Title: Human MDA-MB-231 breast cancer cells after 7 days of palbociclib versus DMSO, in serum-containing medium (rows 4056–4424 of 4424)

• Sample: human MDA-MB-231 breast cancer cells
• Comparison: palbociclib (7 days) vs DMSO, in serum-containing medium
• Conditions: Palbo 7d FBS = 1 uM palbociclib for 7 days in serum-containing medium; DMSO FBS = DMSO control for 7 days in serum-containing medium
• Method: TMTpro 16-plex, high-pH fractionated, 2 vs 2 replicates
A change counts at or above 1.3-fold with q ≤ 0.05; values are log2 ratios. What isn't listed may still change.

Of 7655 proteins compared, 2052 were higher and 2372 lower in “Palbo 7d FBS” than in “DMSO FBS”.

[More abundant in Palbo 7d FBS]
• SOD1, Superoxide dismutase [Cu-Zn]; +0.4, 2/2 agree
• IL17RA, Interleukin-17 receptor A; +0.4, 2/2 agree
• RAB13, Ras-related protein Rab-13; +0.4, 2/2 agree
• ATG101, Autophagy-related protein 101; +0.4, 2/2 agree
• NENF, Neudesin; +0.4, 2/2 agree
• SAMM50, Sorting and assembly machinery component 50 homolog; +0.4, 2/2 agree
• TOM1L1, TOM1-like protein 1; +0.4, 2/2 agree
• POLG, DNA polymerase subunit gamma-1; +0.4, 2/2 agree
• PDHA1, Pyruvate dehydrogenase E1 component subunit alpha, somatic form, mitochondrial; +0.4, 2/2 agree
• HECTD4, Probable E3 ubiquitin-protein ligase HECTD4; +0.4, 2/2 agree
• TTC39C, Tetratricopeptide repeat protein 39C; +0.4, 2/2 agree
• TRAPPC4, Trafficking protein particle complex subunit 4; +0.4, 2/2 agree
• SOS1, Son of sevenless homolog 1; +0.4, 2/2 agree
• ARHGAP1, Rho GTPase-activating protein 1; +0.4, 2/2 agree
• GSR, Glutathione reductase, mitochondrial; +0.4, 2/2 agree
• ARHGEF11, Rho guanine nucleotide exchange factor 11; +0.4, 2/2 agree
• TEX2, Testis-expressed protein 2; +0.4, 2/2 agree
• BASP1, Brain acid soluble protein 1; +0.4, 2/2 agree
• EPPK1, Epiplakin; +0.4, 2/2 agree
• MTIF3, Translation initiation factor IF-3, mitochondrial; +0.4, 2/2 agree
• DCTD, Deoxycytidylate deaminase; +0.4, 2/2 agree
• KIF1C, Kinesin-like protein KIF1C; +0.4, 2/2 agree
• MTDH, Protein LYRIC; +0.4, 2/2 agree
• GPCPD1, Glycerophosphocholine phosphodiesterase GPCPD1; +0.4, 2/2 agree
• GORASP2, Golgi reassembly-stacking protein 2; +0.4, 2/2 agree

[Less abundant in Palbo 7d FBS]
• UBE2D2, Ubiquitin-conjugating enzyme E2 D2; -0.5, 2/2 agree
• YLPM1, YLP motif-containing protein 1; -0.5, 2/2 agree
• DDX59, Probable ATP-dependent RNA helicase DDX59; -0.5, 2/2 agree
• LPXN, Leupaxin; -0.5, 2/2 agree
• IPO7, Importin-7; -0.5, 2/2 agree
• PRKAR2B, cAMP-dependent protein kinase type II-beta regulatory subunit; -0.5, 2/2 agree
• RGPD3, RanBP2-like and GRIP domain-containing protein 3; -0.5, 2/2 agree
• HDAC4, Histone deacetylase 4; -0.5, 2/2 agree
• ARHGAP26, Rho GTPase-activating protein 26; -0.5, 2/2 agree
• CCT6A, T-complex protein 1 subunit zeta; -0.5, 2/2 agree
• ADRM1, Proteasomal ubiquitin receptor ADRM1; -0.5, 2/2 agree
• CHST14, Carbohydrate sulfotransferase 14; -0.5, 2/2 agree
• CRLF3, Cytokine receptor-like factor 3; -0.5, 2/2 agree
• PPP1R11, E3 ubiquitin-protein ligase PPP1R11; -0.5, 2/2 agree
• CHMP6, Charged multivesicular body protein 6; -0.5, 2/2 agree
• BBX, HMG box transcription factor BBX; -0.5, 2/2 agree
• CPSF1, Cleavage and polyadenylation specificity factor subunit 1; -0.5, 2/2 agree
• CAVIN3, Caveolae-associated protein 3; -0.5, 2/2 agree
• RAN, GTP-binding nuclear protein Ran; -0.5, 2/2 agree
• MAP3K4, Mitogen-activated protein kinase kinase kinase 4; -0.5, 2/2 agree
• SIMC1, SUMO-interacting motif-containing protein 1; -0.5, 2/2 agree
• CSNK2B, Casein kinase II subunit beta; -0.5, 2/2 agree
• CDK2, Cyclin-dependent kinase 2; -0.5, 2/2 agree
• RAD23A, UV excision repair protein RAD23 homolog A; -0.5, 2/2 agree
• GLRX2, Glutaredoxin-2, mitochondrial; -0.5, 2/2 agree
• HMGN5, High mobility group nucleosome-binding domain-containing protein 5; -0.5, 2/2 agree
• UNG, Uracil-DNA glycosylase; -0.5, 2/2 agree
• AKAP1, A-kinase anchor protein 1, mitochondrial; -0.5, 2/2 agree
• NME1, Nucleoside diphosphate kinase A; -0.5, 2/2 agree
• NSD1, Histone-lysine N-methyltransferase, H3 lysine-36 specific; -0.5, 2/2 agree
• SFXN2, Sideroflexin-2; -0.5, 2/2 agree
• UPF1, Regulator of nonsense transcripts 1; -0.5, 2/2 agree
• LSM7, U6 snRNA-associated Sm-like protein LSm7; -0.5, 2/2 agree
• VIRMA, Protein virilizer homolog; -0.5, 2/2 agree
• CCNC, Cyclin-C; -0.5, 2/2 agree
• YY2, Transcription factor YY2; -0.5, 2/2 agree
• CARNMT1, Carnosine N-methyltransferase; -0.5, 2/2 agree
• LYRM2, LYR motif-containing protein 2; -0.5, 2/2 agree
• VBP1, Prefoldin subunit 3; -0.5, 2/2 agree
• YEATS2, YEATS domain-containing protein 2; -0.5, 2/2 agree
• RGPD8, RANBP2-like and GRIP domain-containing protein 8; -0.5, 2/2 agree
• LARP1, La-related protein 1; -0.5, 2/2 agree
• KLC2, Kinesin light chain 2; -0.5, 2/2 agree
• TRIM27, Zinc finger protein RFP; -0.5, 2/2 agree
• DNAJC21, DnaJ homolog subfamily C member 21; -0.5, 2/2 agree
• BCL7A, B-cell CLL/lymphoma 7 protein family member A; -0.5, 2/2 agree
• CCT2, T-complex protein 1 subunit beta; -0.5, 2/2 agree
• SUN2, SUN domain-containing protein 2; -0.5, 2/2 agree
• RSRC1, Serine/Arginine-related protein 53; -0.5, 2/2 agree
• BTRC, F-box/WD repeat-containing protein 1A; -0.5, 2/2 agree
• FAM221A, Protein FAM221A; -0.5, 2/2 agree
• HSPA2, Heat shock-related 70 kDa protein 2; -0.5, 2/2 agree
• PATL1, Protein PAT1 homolog 1; -0.5, 2/2 agree
• PDRG1, p53 and DNA damage-regulated protein 1; -0.5, 2/2 agree
• FARSA, Phenylalanine--tRNA ligase alpha subunit; -0.5, 2/2 agree
• MOB1B, MOB kinase activator 1B; -0.5, 2/2 agree
• UBE3A, Ubiquitin-protein ligase E3A; -0.5, 2/2 agree
• SIN3B, Paired amphipathic helix protein Sin3b; -0.5, 2/2 agree
• POGLUT2, Protein O-glucosyltransferase 2; -0.5, 2/2 agree
• IQCB1, IQ calmodulin-binding motif-containing protein 1; -0.5, 2/2 agree
• ARIH2, E3 ubiquitin-protein ligase ARIH2; -0.5, 2/2 agree
• MED14, Mediator of RNA polymerase II transcription subunit 14; -0.5, 2/2 agree
• CLK3, Dual specificity protein kinase CLK3; -0.5, 2/2 agree
• IP6K1, Inositol hexakisphosphate kinase 1; -0.5, 2/2 agree
• PNMA1, Paraneoplastic antigen Ma1; -0.5, 2/2 agree
• NUDCD1, NudC domain-containing protein 1; -0.5, 2/2 agree
• KIFBP, KIF-binding protein; -0.5, 2/2 agree
• ETV6, Transcription factor ETV6; -0.5, 2/2 agree
• ATF7IP, Activating transcription factor 7-interacting protein 1; -0.5, 2/2 agree
• PRR12, Proline-rich protein 12; -0.5, 2/2 agree
• TSEN15, tRNA-splicing endonuclease subunit Sen15; -0.5, 2/2 agree
• BLTP3B, Bridge-like lipid transfer protein family member 3B; -0.5, 2/2 agree
• CCDC124, Coiled-coil domain-containing protein 124; -0.5, 2/2 agree
• CHCHD2, Coiled-coil-helix-coiled-coil-helix domain-containing protein 2; -0.5, 2/2 agree
• ENO3, Beta-enolase; -0.5, 2/2 agree
• BLMH, Bleomycin hydrolase; -0.5, 2/2 agree
• NAA25, N-alpha-acetyltransferase 25, NatB auxiliary subunit; -0.5, 2/2 agree
• PACSIN3, Protein kinase C and casein kinase substrate in neurons protein 3; -0.5, 2/2 agree
• MEF2D, Myocyte-specific enhancer factor 2D; -0.5, 2/2 agree
• NARF, Nuclear prelamin A recognition factor; -0.5, 2/2 agree
• MAK16, Protein MAK16 homolog; -0.5, 2/2 agree
• PAWR, PRKC apoptosis WT1 regulator protein; -0.5, 2/2 agree
• FOSL2, Fos-related antigen 2; -0.5, 2/2 agree
• KMT2D, Histone-lysine N-methyltransferase 2D; -0.5, 2/2 agree
• ARID1B, AT-rich interactive domain-containing protein 1B; -0.5, 2/2 agree
• N4BP2, NEDD4-binding protein 2; -0.5, 2/2 agree
• ARHGEF26, Rho guanine nucleotide exchange factor 26; -0.5, 2/2 agree
• POP1, Ribonucleases P/MRP protein subunit POP1; -0.5, 2/2 agree
• ZFC3H1, Zinc finger C3H1 domain-containing protein; -0.5, 2/2 agree
• UBASH3B, Ubiquitin-associated and SH3 domain-containing protein B; -0.5, 2/2 agree
• CDC42EP1, Cdc42 effector protein 1; -0.5, 2/2 agree
• PPP2R3A, Serine/threonine-protein phosphatase 2A regulatory subunit B'' subunit alpha; -0.5, 2/2 agree
• EIF4EBP1, Eukaryotic translation initiation factor 4E-binding protein 1; -0.5, 2/2 agree
• MRPL12, Large ribosomal subunit protein bL12m; -0.5, 2/2 agree
• CEP85, Centrosomal protein of 85 kDa; -0.5, 2/2 agree
• AGO2, Protein argonaute-2; -0.5, 2/2 agree
• WDR82, WD repeat-containing protein 82; -0.5, 2/2 agree
• PRPH, Peripherin; -0.5, 2/2 agree
• TATDN1, Deoxyribonuclease TATDN1; -0.5, 2/2 agree
• STYX, Serine/threonine/tyrosine-interacting protein; -0.5, 2/2 agree
• ACYP1, Acylphosphatase-1; -0.5, 2/2 agree
• EIF2S1, Eukaryotic translation initiation factor 2 subunit 1; -0.5, 2/2 agree
• ESS2, Splicing factor ESS-2 homolog; -0.5, 2/2 agree
• PTBP1, Polypyrimidine tract-binding protein 1; -0.5, 2/2 agree
• TIMM9, Mitochondrial import inner membrane translocase subunit Tim9; -0.5, 2/2 agree
• BAG6, Large proline-rich protein BAG6; -0.5, 2/2 agree
• MCRS1, Microspherule protein 1; -0.5, 2/2 agree
• TIMM50, Mitochondrial import inner membrane translocase subunit TIM50; -0.5, 2/2 agree
• BTBD10, BTB/POZ domain-containing protein 10; -0.5, 2/2 agree
• CDK8, Cyclin-dependent kinase 8; -0.5, 2/2 agree
• TTC8, Tetratricopeptide repeat protein 8; -0.5, 2/2 agree
• MTHFD1, C-1-tetrahydrofolate synthase, cytoplasmic; -0.5, 2/2 agree
• WWTR1, WW domain-containing transcription regulator protein 1; -0.5, 2/2 agree
• ELF2, ETS-related transcription factor Elf-2; -0.5, 2/2 agree
• ZFHX3, Zinc finger homeobox protein 3; -0.5, 2/2 agree
• TIMM17A, Mitochondrial import inner membrane translocase subunit Tim17-A; -0.5, 2/2 agree
• PFDN5, Prefoldin subunit 5; -0.5, 2/2 agree
• SETX, Probable helicase senataxin; -0.5, 2/2 agree
• PFKFB3, 6-phosphofructo-2-kinase/fructose-2,6-bisphosphatase 3; -0.5, 2/2 agree
• ALKBH5, RNA demethylase ALKBH5; -0.5, 2/2 agree
• PYGO2, Pygopus homolog 2; -0.5, 2/2 agree
• PRKD3, Serine/threonine-protein kinase D3; -0.5, 2/2 agree
• PBDC1, Protein PBDC1; -0.5, 2/2 agree
• RPP40, Ribonuclease P protein subunit p40; -0.4, 2/2 agree
• PRMT6, Protein arginine N-methyltransferase 6; -0.4, 2/2 agree
• GGNBP2, Gametogenetin-binding protein 2; -0.4, 2/2 agree
• PMVK, Phosphomevalonate kinase; -0.4, 2/2 agree
• TXNL4A, Thioredoxin-like protein 4A; -0.4, 2/2 agree
• RPL26L1, Ribosomal protein uL24-like; -0.4, 2/2 agree
• APC, Adenomatous polyposis coli protein; -0.4, 2/2 agree
• MYEF2, Myelin expression factor 2; -0.4, 2/2 agree
• SHMT2, Serine hydroxymethyltransferase, mitochondrial; -0.4, 2/2 agree
• SRP54, Signal recognition particle subunit SRP54; -0.4, 2/2 agree
• HDGF, Hepatoma-derived growth factor; -0.4, 2/2 agree
• SNRNP27, U4/U6.U5 small nuclear ribonucleoprotein 27 kDa protein; -0.4, 2/2 agree
• CBLL1, E3 ubiquitin-protein ligase Hakai; -0.4, 2/2 agree
• C2CD5, C2 domain-containing protein 5; -0.4, 2/2 agree
• FAM83G, Protein FAM83G; -0.4, 2/2 agree
• DUSP12, Dual specificity protein phosphatase 12; -0.4, 2/2 agree
• SZRD1, SUZ RNA-binding domain-containing; -0.4, 2/2 agree
• TBRG4, FAST kinase domain-containing protein 4; -0.4, 2/2 agree
• CCT3, T-complex protein 1 subunit gamma; -0.4, 2/2 agree
• BCAT1, Branched-chain-amino-acid aminotransferase, cytosolic; -0.4, 2/2 agree
• SORBS1, Sorbin and SH3 domain-containing protein 1; -0.4, 2/2 agree
• CHML, Rab proteins geranylgeranyltransferase component A 2; -0.4, 2/2 agree
• PHACTR4, Phosphatase and actin regulator 4; -0.4, 2/2 agree
• PCID2, PCI domain-containing protein 2; -0.4, 2/2 agree
• FNBP4, Formin-binding protein 4; -0.4, 2/2 agree
• SPINDOC, Spindlin interactor and repressor of chromatin-binding protein; -0.4, 2/2 agree
• KIF21A, Kinesin-like protein KIF21A; -0.4, 2/2 agree
• ARL14EP, ARL14 effector protein; -0.4, 2/2 agree
• FOXK2, Forkhead box protein K2; -0.4, 2/2 agree
• PPP5C, Serine/threonine-protein phosphatase 5; -0.4, 2/2 agree
• DERPC, Decreased expression in renal and prostate cancer protein; -0.4, 2/2 agree
• GNB1L, Guanine nucleotide-binding protein subunit beta-like protein 1; -0.4, 2/2 agree
• PRRC2C, Protein PRRC2C; -0.4, 2/2 agree
• CIAO2B, Cytosolic iron-sulfur assembly component 2B; -0.4, 2/2 agree
• TMEM38B, Trimeric intracellular cation channel type B; -0.4, 2/2 agree
• SMARCAL1, SWI/SNF-related matrix-associated actin-dependent regulator of chromatin subfamily A-like protein 1; -0.4, 2/2 agree
• HMG20A, High mobility group protein 20A; -0.4, 2/2 agree
• HAUS3, HAUS augmin-like complex subunit 3; -0.4, 2/2 agree
• TMX2, Thioredoxin-related transmembrane protein 2; -0.4, 2/2 agree
• TEAD3, Transcriptional enhancer factor TEF-5; -0.4, 2/2 agree
• CHURC1, Protein Churchill; -0.4, 2/2 agree
• PTMS, Parathymosin; -0.4, 2/2 agree
• ADGRG6, Adhesion G-protein coupled receptor G6; -0.4, 2/2 agree
• DNAAF5, Dynein axonemal assembly factor 5; -0.4, 2/2 agree
• ACBD6, Acyl-CoA-binding domain-containing protein 6; -0.4, 2/2 agree
• IREB2, Iron-responsive element-binding protein 2; -0.4, 2/2 agree
• TIMM10, Mitochondrial import inner membrane translocase subunit Tim10; -0.4, 2/2 agree
• TENT4B, Terminal nucleotidyltransferase 4B; -0.4, 2/2 agree
• FKBP4, Peptidyl-prolyl cis-trans isomerase FKBP4; -0.4, 2/2 agree
• GEMIN2, Gem-associated protein 2; -0.4, 2/2 agree
• MT2A, Metallothionein-2; -0.4, 2/2 agree
• PAXBP1, PAX3- and PAX7-binding protein 1; -0.4, 2/2 agree
• EIF3D, Eukaryotic translation initiation factor 3 subunit D; -0.4, 2/2 agree
• PRMT7, Protein arginine N-methyltransferase 7; -0.4, 2/2 agree
• MRM1, rRNA methyltransferase 1, mitochondrial; -0.4, 2/2 agree
• CBFA2T2, Protein CBFA2T2; -0.4, 2/2 agree
• SMG9, Nonsense-mediated mRNA decay factor SMG9; -0.4, 2/2 agree
• FAU, Ubiquitin-like FUBI-ribosomal protein eS30 fusion protein; -0.4, 2/2 agree
• FBXO30, F-box only protein 30; -0.4, 2/2 agree
• URB2, Unhealthy ribosome biogenesis protein 2 homolog; -0.4, 2/2 agree
• SLC25A32, Solute carrier family 25 member 32; -0.4, 2/2 agree
• PPP2R5C, Serine/threonine-protein phosphatase 2A 56 kDa regulatory subunit gamma isoform; -0.4, 2/2 agree
• SP140L, Nuclear body protein SP140-like protein; -0.4, 2/2 agree
• RAPGEF6, Rap guanine nucleotide exchange factor 6; -0.4, 2/2 agree
• TUBG1, Tubulin gamma-1 chain; -0.4, 2/2 agree
• HNRNPLL, Heterogeneous nuclear ribonucleoprotein L-like; -0.4, 2/2 agree
• ATF6, Cyclic AMP-dependent transcription factor ATF-6 alpha; -0.4, 2/2 agree
• ZZZ3, ZZ-type zinc finger-containing protein 3; -0.4, 2/2 agree
• GNPNAT1, Glucosamine 6-phosphate N-acetyltransferase; -0.4, 2/2 agree
• EPC1, Enhancer of polycomb homolog 1; -0.4, 2/2 agree
• CHN1, N-chimaerin; -0.4, 2/2 agree
• PHF14, PHD finger protein 14; -0.4, 2/2 agree
• HMCES, Abasic site processing protein HMCES; -0.4, 2/2 agree
• MELK, Maternal embryonic leucine zipper kinase; -0.4, 2/2 agree
• ELP5, Elongator complex protein 5; -0.4, 2/2 agree
• NUP133, Nuclear pore complex protein Nup133; -0.4, 2/2 agree
• MARK3, MAP/microtubule affinity-regulating kinase 3; -0.4, 2/2 agree
• SMYD3, Histone-lysine N-methyltransferase SMYD3; -0.4, 2/2 agree
• CT47A1, Cancer/testis antigen 47A; -0.4, 2/2 agree
• KDM3B, Lysine-specific demethylase 3B; -0.4, 2/2 agree
• STRAP, Serine-threonine kinase receptor-associated protein; -0.4, 2/2 agree
• POP4, Ribonuclease P protein subunit p29; -0.4, 2/2 agree
• POLM, DNA-directed DNA/RNA polymerase mu; -0.4, 2/2 agree
• TELO2, Telomere length regulation protein TEL2 homolog; -0.4, 2/2 agree
• ELP4, Elongator complex protein 4; -0.4, 2/2 agree
• C17orf75, Protein Njmu-R1; -0.4, 2/2 agree
• GPN1, GPN-loop GTPase 1; -0.4, 2/2 agree
• ZNF414, Zinc finger protein 414; -0.4, 2/2 agree
• USP38, Ubiquitin carboxyl-terminal hydrolase 38; -0.4, 2/2 agree
• PPP1CA, Serine/threonine-protein phosphatase PP1-alpha catalytic subunit; -0.4, 2/2 agree
• YAE1, Protein YAE1 homolog; -0.4, 2/2 agree
• PRPF39, Pre-mRNA-processing factor 39; -0.4, 2/2 agree
• USP11, Ubiquitin carboxyl-terminal hydrolase 11; -0.4, 2/2 agree
• TRIAP1, TP53-regulated inhibitor of apoptosis 1; -0.4, 2/2 agree
• TP53RK, EKC/KEOPS complex subunit TP53RK; -0.4, 2/2 agree
• SIX4, Homeobox protein SIX4; -0.4, 2/2 agree
• CSTF3, Cleavage stimulation factor subunit 3; -0.4, 2/2 agree
• UBAP2, Ubiquitin-associated protein 2; -0.4, 2/2 agree
• OTUD5, OTU domain-containing protein 5; -0.4, 2/2 agree
• USP4, Ubiquitin carboxyl-terminal hydrolase 4; -0.4, 2/2 agree
• ZNF761, Zinc finger protein 761; -0.4, 2/2 agree
• ELP6, Elongator complex protein 6; -0.4, 2/2 agree
• CTBP1, C-terminal-binding protein 1; -0.4, 2/2 agree
• ZNF346, Zinc finger protein 346; -0.4, 2/2 agree
• GEN1, Flap endonuclease GEN homolog 1; -0.4, 2/2 agree
• KDM4A, Lysine-specific demethylase 4A; -0.4, 2/2 agree
• RIMOC1, RAB7A-interacting MON1-CCZ1 complex subunit 1; -0.4, 2/2 agree
• RECQL4, ATP-dependent DNA helicase Q4; -0.4, 2/2 agree
• ING1, Inhibitor of growth protein 1; -0.4, 2/2 agree
• IPO5, Importin-5; -0.4, 2/2 agree
• TAF2, Transcription initiation factor TFIID subunit 2; -0.4, 2/2 agree
• SLIRP, SRA stem-loop-interacting RNA-binding protein, mitochondrial; -0.4, 2/2 agree
• SMAP2, Stromal membrane-associated protein 2; -0.4, 2/2 agree
• CSNK1A1, Casein kinase I isoform alpha; -0.4, 2/2 agree
• IRF2BP2, Interferon regulatory factor 2-binding protein 2; -0.4, 2/2 agree
• XPC, DNA repair protein complementing XP-C cells; -0.4, 2/2 agree
• POLB, DNA polymerase beta; -0.4, 2/2 agree
• PAK4, Serine/threonine-protein kinase PAK 4; -0.4, 2/2 agree
• METTL13, eEF1A lysine and N-terminal methyltransferase; -0.4, 2/2 agree
• MYCBP, c-Myc-binding protein; -0.4, 2/2 agree
• SOX13, Transcription factor SOX-13; -0.4, 2/2 agree
• TTI2, TELO2-interacting protein 2; -0.4, 2/2 agree
• SRP19, Signal recognition particle 19 kDa protein; -0.4, 2/2 agree
• GUSB, Beta-glucuronidase; -0.4, 2/2 agree
• OTUD6B, Deubiquitinase OTUD6B; -0.4, 2/2 agree
• GNL3L, Guanine nucleotide-binding protein-like 3-like protein; -0.4, 2/2 agree
• ARAP3, Arf-GAP with Rho-GAP domain, ANK repeat and PH domain-containing protein 3; -0.4, 2/2 agree
• CCNK, Cyclin-K; -0.4, 2/2 agree
• SMAD5, Mothers against decapentaplegic homolog 5; -0.4, 2/2 agree
• GIGYF2, GRB10-interacting GYF protein 2; -0.4, 2/2 agree
• ERCC3, General transcription and DNA repair factor IIH helicase/translocase subunit XPB; -0.4, 2/2 agree
• COA1, Cytochrome c oxidase assembly factor 1 homolog; -0.4, 2/2 agree
• CAD, Multifunctional protein CAD; -0.4, 2/2 agree
• COQ8A, Atypical kinase COQ8A, mitochondrial; -0.4, 2/2 agree
• DFFA, DNA fragmentation factor subunit alpha; -0.4, 2/2 agree
• FH, Fumarate hydratase, mitochondrial; -0.4, 2/2 agree
• SAP130, Histone deacetylase complex subunit SAP130; -0.4, 2/2 agree
• XPA, DNA repair protein complementing XP-A cells; -0.4, 2/2 agree
• TBCC, Tubulin-specific chaperone C; -0.4, 2/2 agree
• TADA2A, Transcriptional adapter 2-alpha; -0.4, 2/2 agree
• ANKLE2, Ankyrin repeat and LEM domain-containing protein 2; -0.4, 2/2 agree
• RALYL, RNA-binding Raly-like protein; -0.4, 2/2 agree
• DCP2, m7GpppN-mRNA hydrolase; -0.4, 2/2 agree
• CNOT1, CCR4-NOT transcription complex subunit 1; -0.4, 2/2 agree
• EMSY, BRCA2-interacting transcriptional repressor EMSY; -0.4, 2/2 agree
• SETD1A, Histone-lysine N-methyltransferase SETD1A; -0.4, 2/2 agree
• RBM4B, RNA-binding protein 4B; -0.4, 2/2 agree
• ZMYND8, MYND-type zinc finger-containing chromatin reader ZMYND8; -0.4, 2/2 agree
• MTFR1, Mitochondrial fission regulator 1; -0.4, 2/2 agree
• CSNK2A1, Casein kinase II subunit alpha; -0.4, 2/2 agree
• KDM3A, Lysine-specific demethylase 3A; -0.4, 2/2 agree
• ZDHHC6, Palmitoyltransferase ZDHHC6; -0.4, 2/2 agree
• MIDEAS, Mitotic deacetylase-associated SANT domain protein; -0.4, 2/2 agree
• KARS1, Lysine--tRNA ligase; -0.4, 2/2 agree
• RLIG1, RNA ligase 1; -0.4, 2/2 agree
• DUS1L, tRNA-dihydrouridine(16/17) synthase [NAD(P)(+)]-like; -0.4, 2/2 agree
• STK17B, Serine/threonine-protein kinase 17B; -0.4, 2/2 agree
• ZBTB43, Zinc finger and BTB domain-containing protein 43; -0.4, 2/2 agree
• VRK3, Serine/threonine-protein kinase VRK3; -0.4, 2/2 agree
• RTN2, Reticulon-2; -0.4, 2/2 agree
• TAB2, TGF-beta-activated kinase 1 and MAP3K7-binding protein 2; -0.4, 2/2 agree
• PDE12, 2',5'-phosphodiesterase 12; -0.4, 2/2 agree
• CNOT10, CCR4-NOT transcription complex subunit 10; -0.4, 2/2 agree
• DOCK2, Dedicator of cytokinesis protein 2; -0.4, 2/2 agree
• CCP110, Centriolar coiled-coil protein of 110 kDa; -0.4, 2/2 agree
• TMEM201, Transmembrane protein 201; -0.4, 2/2 agree
• COX20, Cytochrome c oxidase assembly protein COX20, mitochondrial; -0.4, 2/2 agree
• MED13, Mediator of RNA polymerase II transcription subunit 13; -0.4, 2/2 agree
• RASAL2, Ras GTPase-activating protein nGAP; -0.4, 2/2 agree
• ZNF316, Zinc finger protein 316; -0.4, 2/2 agree
• LSM2, U6 snRNA-associated Sm-like protein LSm2; -0.4, 2/2 agree
• TUBA8, Tubulin alpha-8 chain; -0.4, 2/2 agree
• ZNG1B, Zinc-regulated GTPase metalloprotein activator 1B; -0.4, 2/2 agree
• CEP170, Centrosomal protein of 170 kDa; -0.4, 2/2 agree
• TRMT61A, tRNA (adenine(58)-N(1))-methyltransferase catalytic subunit TRMT61A; -0.4, 2/2 agree
• LAS1L, Ribosomal biogenesis protein LAS1L; -0.4, 2/2 agree
• RERE, Arginine-glutamic acid dipeptide repeats protein; -0.4, 2/2 agree
• SACS, Sacsin; -0.4, 2/2 agree
• SIPA1L3, Signal-induced proliferation-associated 1-like protein 3; -0.4, 2/2 agree
• CCDC9, Coiled-coil domain-containing protein 9; -0.4, 2/2 agree
• FUT11, GDP-fucose protein O-fucosyltransferase 4; -0.4, 2/2 agree
• PFDN4, Prefoldin subunit 4; -0.4, 2/2 agree
• CDC16, Cell division cycle protein 16 homolog; -0.4, 2/2 agree
• TTN, Titin; -0.4, 2/2 agree
• RYBP, RING1 and YY1-binding protein; -0.4, 2/2 agree
• PPP2R3C, Serine/threonine-protein phosphatase 2A regulatory subunit B'' subunit gamma; -0.4, 2/2 agree
• TIMM17B, Mitochondrial import inner membrane translocase subunit Tim17-B; -0.4, 2/2 agree
• UBAP2L, Ubiquitin-associated protein 2-like; -0.4, 2/2 agree
• MED26, Mediator of RNA polymerase II transcription subunit 26; -0.4, 2/2 agree
• DNAJB12, DnaJ homolog subfamily B member 12; -0.4, 2/2 agree
• NUP58, Nucleoporin p58/p45; -0.4, 2/2 agree
• ZNF512, Zinc finger protein 512; -0.4, 2/2 agree
• APPBP2, Amyloid protein-binding protein 2; -0.4, 2/2 agree
• DPH2, 2-(3-amino-3-carboxypropyl)histidine synthase subunit 2; -0.4, 2/2 agree
• BICD1, Protein bicaudal D homolog 1; -0.4, 2/2 agree
• USP19, Ubiquitin carboxyl-terminal hydrolase 19; -0.4, 2/2 agree
• TP53, Cellular tumor antigen p53; -0.4, 2/2 agree
• BRAT1, Integrator complex assembly factor BRAT1; -0.4, 2/2 agree
• CTNNAL1, Alpha-catulin; -0.4, 2/2 agree
• ZBTB33, Transcriptional regulator Kaiso; -0.4, 2/2 agree
• JPT1, Jupiter microtubule associated homolog 1; -0.4, 2/2 agree
• LSG1, Large subunit GTPase 1 homolog; -0.4, 2/2 agree
• SRA1, Steroid receptor RNA activator 1; -0.4, 2/2 agree
• CNOT9, CCR4-NOT transcription complex subunit 9; -0.4, 2/2 agree
• MPHOSPH8, M-phase phosphoprotein 8; -0.4, 2/2 agree
• NUP205, Nuclear pore complex protein Nup205; -0.4, 2/2 agree
• CREB1, Cyclic AMP-responsive element-binding protein 1; -0.4, 2/2 agree
• UCKL1, Uridine-cytidine kinase-like 1; -0.4, 2/2 agree
• ATAD2B, ATPase family AAA domain-containing protein 2B; -0.4, 2/2 agree
• NOP10, H/ACA ribonucleoprotein complex subunit 3; -0.4, 2/2 agree
• ZNHIT1, Zinc finger HIT domain-containing protein 1; -0.4, 2/2 agree
• PAICS, Bifunctional phosphoribosylaminoimidazole carboxylase/phosphoribosylaminoimidazole succinocarboxamide synthetase; -0.4, 2/2 agree
• ATE1, Arginyl-tRNA--protein transferase 1; -0.4, 2/2 agree
• TAF4, Transcription initiation factor TFIID subunit 4; -0.4, 2/2 agree
• SRP68, Signal recognition particle subunit SRP68; -0.4, 2/2 agree
• MED24, Mediator of RNA polymerase II transcription subunit 24; -0.4, 2/2 agree
• KAT6A, Histone acetyltransferase KAT6A; -0.4, 2/2 agree
• CNOT8, CCR4-NOT transcription complex subunit 8; -0.4, 2/2 agree
• ERCC6, DNA excision repair protein ERCC-6; -0.4, 2/2 agree
• RPS6KB2, Ribosomal protein S6 kinase beta-2; -0.4, 2/2 agree
• TNPO3, Transportin-3; -0.4, 2/2 agree